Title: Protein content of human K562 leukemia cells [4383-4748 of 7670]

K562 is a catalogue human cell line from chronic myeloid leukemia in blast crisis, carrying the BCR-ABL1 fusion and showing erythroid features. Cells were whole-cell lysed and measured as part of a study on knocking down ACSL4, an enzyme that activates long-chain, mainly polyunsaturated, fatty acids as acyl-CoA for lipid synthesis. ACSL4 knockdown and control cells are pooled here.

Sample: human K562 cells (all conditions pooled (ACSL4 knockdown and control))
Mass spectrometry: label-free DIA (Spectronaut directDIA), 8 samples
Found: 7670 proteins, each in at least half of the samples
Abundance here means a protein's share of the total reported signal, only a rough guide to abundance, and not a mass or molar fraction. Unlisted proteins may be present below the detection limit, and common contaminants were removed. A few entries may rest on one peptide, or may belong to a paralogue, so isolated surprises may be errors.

Gene name	Amount (ppm)	Found in
ATXN7L3	13	6/8
KLHL18	13	8/8
PIK3R1	13	8/8
DUSP11	13	8/8
DONSON	13	8/8
MED6	13	8/8
SYVN1	13	8/8
C15orf40	13	8/8
MRPL33	13	8/8
NFATC1	13	8/8
ENDOD1	13	8/8
UBXN6	13	8/8
CREG2	13	6/8
L3MBTL2	13	8/8
RRM2B	13	8/8
UBN1	13	8/8
DBNL	13	8/8
DACH1	13	8/8
MIGA2	13	8/8
COG4	13	8/8
NKIRAS2	13	8/8
ARID1B	13	8/8
UBE2G1	13	8/8
FCHO1	12	7/8
NUP42	12	8/8
FNTB	12	8/8
NSRP1	12	8/8
URM1	12	7/8
ABHD12	12	8/8
SPRYD7	12	8/8
ZNF24	12	8/8
CST3	12	8/8
LIMCH1	12	8/8
CHAC2	12	8/8
NSD3	12	8/8
DCP1A	12	8/8
FLVCR1	12	8/8
SLC39A8	12	8/8
SGF29	12	8/8
COX15	12	8/8
PRKAB1	12	8/8
ERMP1	12	8/8
TOP3B	12	8/8
RASA1	12	8/8
HOOK1	12	8/8
PGS1	12	8/8
PSAP	12	8/8
UBIAD1	12	8/8
NFAT5	12	8/8
UVRAG	12	8/8
SSX2IP	12	8/8
HDAC7	12	8/8
BAG2	12	8/8
MRM2	12	8/8
DTNBP1	12	8/8
TRAF5	12	8/8
MLST8	12	8/8
CENPV	12	8/8
IFRD1	12	8/8
TOMM5	12	8/8
PTPN6	12	8/8
NAA40	12	8/8
SNTB2	12	8/8
RPUSD3	12	8/8
MEAK7	12	8/8
ATP2B4	12	8/8
HSD17B7	12	8/8
MSMO1	12	8/8
RAB24	12	8/8
DCAF12	12	8/8
RWDD1	12	8/8
SHQ1	12	8/8
WDR76	12	8/8
COMTD1	12	8/8
MPO	12	7/8
RGS10	12	8/8
TASOR2	12	8/8
GPATCH1	12	8/8
RANBP6	12	8/8
CCDC12	12	8/8
MED4	12	8/8
COG7	12	8/8
CHURC1	12	8/8
SMARCAL1	12	8/8
KIRREL3-AS3	12	6/8
GM2A	12	8/8
PIAS2	12	8/8
LZTFL1	12	8/8
VIPAS39	12	8/8
MLKL	12	8/8
TASOR	12	8/8
AKT1S1	12	8/8
UIMC1	12	8/8
ATG4A	12	8/8
THADA	12	8/8
LDLRAP1	12	8/8
POLG	12	8/8
RANBP10	12	8/8
CHD7	12	8/8
RBP5	12	8/8
APOE	12	8/8
DUSP3	12	8/8
RPF1	12	8/8
MFSD1	12	8/8
CYB5R2	12	8/8
MAPK8	12	8/8
KMT2B	12	8/8
Q6ZSR9	12	8/8
PBX2	12	8/8
WIZ	12	8/8
INTS6L	12	8/8
HELLS	12	8/8
PPP2R2D	12	8/8
ZC3H7A	12	8/8
PDCD2	12	8/8
CDK11A	12	7/8
RNF213	12	8/8
MECP2	12	8/8
YIPF3	12	8/8
UBE2F	12	8/8
SBF1	12	8/8
CT45A10/CT45A8/CT45A9/…	12	8/8
FSAF1	12	8/8
MED15	12	8/8
INTS12	12	8/8
ERCC6	12	8/8
ATF7IP	12	8/8
RABGAP1	12	8/8
SOAT1	12	8/8
ZNF581	12	7/8
EFR3A	12	8/8
UBE2J1	12	8/8
DROSHA	12	8/8
NUDCD3	12	8/8
NFKBIB	12	8/8
SIL1	12	8/8
MAGEA6	12	8/8
PRORP	12	8/8
FAM204A	12	7/8
AFF1	12	8/8
YTHDC1	12	8/8
POP5	12	8/8
STING1	12	8/8
ALKBH2	12	8/8
PASK	12	8/8
SYNE3	12	8/8
LZTR1	12	8/8
BAG5	12	8/8
CARS2	12	8/8
CKAP4	12	7/8
NDUFA7	12	8/8
PEX1	12	8/8
COQ5	12	8/8
NDUFA1	12	7/8
CD44	12	8/8
PIH1D1	12	8/8
SMG5	12	8/8
ERCC6L	12	8/8
CHEK2	12	8/8
HAUS6	12	8/8
TAF5	12	8/8
EHHADH	12	8/8
SMG1	12	8/8
PDPK1	12	8/8
RAD54B	12	8/8
COMMD4	12	8/8
SUN1	12	8/8
ABR	12	8/8
ANAPC15	12	8/8
CASC3	12	8/8
BCKDHB	12	8/8
NFX1	12	8/8
RABGAP1L	12	8/8
PIGS	11	8/8
DMD	11	8/8
CDC7	11	8/8
IRGQ	11	8/8
PPFIA4	11	8/8
ZNHIT6	11	8/8
KMT2A	11	8/8
CAAP1	11	8/8
ARID4B	11	8/8
GPX4	11	8/8
TM9SF1	11	8/8
DNMT3B	11	8/8
TMEM30A	11	8/8
TMEM62	11	8/8
TRMT61B	11	8/8
NFKB2	11	8/8
HAUS8	11	8/8
RCN1	11	8/8
HTT	11	8/8
PLS1	11	8/8
ATAD2B	11	8/8
TLK1	11	8/8
GDAP2	11	8/8
ARHGAP6	11	8/8
MPHOSPH6	11	8/8
CAMK2G	11	8/8
C2CD2	11	8/8
LSR	11	8/8
PPM1L	11	7/8
WDR7	11	8/8
MAN2A1	11	8/8
RAB2B	11	8/8
NFE2	11	8/8
MLLT11	11	8/8
ANKEF1	11	8/8
SLC12A7	11	8/8
LMBR1	11	8/8
N4BP1	11	8/8
AMPD3	11	8/8
PARVG	11	7/8
CDK13	11	8/8
RAMAC	11	8/8
TGS1	11	8/8
TAOK2	11	8/8
TMEM167B	11	7/8
RAD9A	11	8/8
CASP10	11	8/8
PKP3	11	8/8
PLA2G15	11	8/8
DNAJB6	11	8/8
JTB	11	8/8
SESN1	11	8/8
BLTP3A	11	8/8
DNAJC16	11	8/8
ALG11	11	8/8
MTFR1L	11	8/8
TYW1	11	8/8
CLK2	11	8/8
RAB3IP	11	8/8
UBE2G2	11	8/8
DYM	11	8/8
NUDT12	11	8/8
TUBAL3	11	8/8
TUT1	11	8/8
PPP2R5E	11	8/8
HINT2	11	8/8
SELENOH	11	8/8
HACL1	11	8/8
WRAP53	11	8/8
DAPK3	11	8/8
AKAP9	11	8/8
OMA1	11	8/8
CYB5B	11	8/8
CYTH2	11	8/8
ABCB6	11	8/8
HELZ	11	8/8
UBASH3B	11	8/8
ACTL8	11	8/8
TSSC4	11	8/8
CD37	11	5/8
ECHDC3	11	8/8
PLEKHF1	11	8/8
FAM91A1	11	8/8
TRMT11	11	8/8
ANKLE2	11	8/8
TAF9	11	8/8
ZNF384	11	8/8
ATF6B	11	8/8
CD151	11	8/8
ANKS1A	11	8/8
NCAPH2	11	8/8
RAB33A	11	6/8
MYOF	11	8/8
TUBB1	11	8/8
PACSIN3	11	8/8
MAPKAPK3	11	8/8
ITSN2	11	8/8
FNIP1	11	8/8
MICALL1	11	8/8
KDM1B	11	8/8
TMSB4X	11	8/8
PCCB	11	8/8
FRA10AC1	11	8/8
DYNLT1	11	8/8
MON1B	11	8/8
PTCD2	11	8/8
DCTN5	11	8/8
FHL3	11	8/8
USF1	11	8/8
B3GAT3	11	8/8
FBXL12	11	8/8
QSER1	11	8/8
ZNF280C	11	8/8
GSTT1	11	8/8
MEF2C	11	8/8
TAF6	11	8/8
RALGPS2	11	8/8
PDK1	11	8/8
RAD1	11	8/8
GPAT4	11	8/8
SEPHS2	11	8/8
OTUD7B	11	8/8
TRAPPC9	11	8/8
SARG	11	8/8
TBP	11	8/8
CNOT8	11	8/8
USP13	11	8/8
VARS2	11	8/8
SYNE2	11	8/8
RNF113A	11	8/8
SLC30A9	11	8/8
PBXIP1	11	8/8
LSM5	11	8/8
ADAT3	11	8/8
CHMP2B	11	8/8
VPS41	11	8/8
ZDHHC3	11	8/8
TMSB10	11	8/8
NSL1	11	8/8
GTF2A2	11	8/8
SRA1	11	8/8
MFF	11	8/8
NEMP1	11	8/8
ASAP1	11	8/8
RBM15B	11	8/8
OCM2/OCM	11	8/8
GCHFR	11	8/8
ABHD6	11	8/8
ALDH4A1	11	8/8
DNAJC30	11	8/8
GEN1	11	8/8
TCF25	11	8/8
PIKFYVE	11	8/8
SURF6	11	8/8
PHACTR4	11	8/8
NPTN	11	8/8
PFDN4	11	8/8
SLC25A17	11	8/8
EPB41L1	11	8/8
IFIH1	11	6/8
SAP130	11	8/8
DNAJC17	11	8/8
ARHGAP25	11	8/8
FBXL8	11	8/8
SGMS1	11	8/8
UBP1	11	8/8
ODR4	11	8/8
SLC4A2	11	8/8
DGKZ	11	8/8
PCYOX1L	11	8/8
PAPSS2	11	7/8
MVK	11	8/8
FAM118B	11	8/8
PPP1R35	11	8/8
UBE2E3	11	8/8
GGT7	11	8/8
ESPL1	11	8/8
DCAF11	11	8/8
ATG13	11	8/8
EEF1AKMT1	11	8/8
MBD1	10	8/8
NXT1	10	7/8
CLIC6	10	8/8
UNC119B	10	8/8
SASS6	10	8/8
IPO13	10	8/8
TMEM41B	10	8/8
TMEM259	10	8/8
HDAC3	10	8/8
WNK4	10	8/8
HEBP2	10	8/8
NFKB1	10	8/8
ACP5	10	8/8